Rattus norvegicus Taok2 – Serine/threonine-protein kinase TAO2

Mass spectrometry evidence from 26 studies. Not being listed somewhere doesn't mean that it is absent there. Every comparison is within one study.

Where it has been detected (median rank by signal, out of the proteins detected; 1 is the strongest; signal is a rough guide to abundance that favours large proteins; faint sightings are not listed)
* lateral septum; #1500 of 3800 (1 study)
* medial prefrontal cortex; #2200 of 4500 (1 study)
* spinal cord; #2700 of 6600 (3 studies, 2500 to 2800)
* frontal cortex; #2900 of 6700 (1 study)
* cerebellum molecular layer; #2600 of 5100 (1 study)
* INS-1 832/13 cells; #2100 of 3200 (1 study)
* hippocampus; #2700 of 5200 (6 studies, 2100 to 3900)
* brain; #3000 of 5700 (2 studies, 1700 to 4300)
* nucleus accumbens; #3200 of 5900 (2 studies, 2700 to 3600)
* heart; #3400 of 6700 (1 study)
* primitive heart tube; #3700 of 7100 (1 study)
* medial amygdala; #3100 of 4500 (1 study)
* trigeminal ganglion; #3200 of 4800 (1 study)
* INS-1 cells; #3300 of 5000 (1 study)
* INS-1E cells; #4800 of 10000 (1 study)
* cortical neurons; #3200 of 4700 (1 study)
* heart primordium; #4100 of 7200 (1 study)
* bone marrow mesenchymal stromal cells; #4200 of 7300 (1 study)
* neurointermediate lobe of pituitary; #5200 of 7800 (1 study)

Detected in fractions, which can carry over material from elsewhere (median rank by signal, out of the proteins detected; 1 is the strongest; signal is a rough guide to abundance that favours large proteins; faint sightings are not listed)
* L6 myoblasts, membranes; #1600 of 6200 (1 study)

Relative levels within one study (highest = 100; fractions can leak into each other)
* fractions of INS-1E cells: membranes 100, whole 51, nucleus 32, cytoplasm 31

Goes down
* 7-day myotubes vs undifferentiated myoblasts [membrane-enriched fraction of rat L6 myoblast cell line differentiated into myotubes]: 1.4x (n=3)

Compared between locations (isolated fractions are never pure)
* cytoplasm vs total lysate [Rattus norvegicus INS-1E cells]: 2.4x lower (n=3)
* membrane fraction vs total lysate [Rattus norvegicus INS-1E cells]: 1.6x higher (n=3)
* nucleus vs total lysate [Rattus norvegicus INS-1E cells]: 1.7x lower (n=3)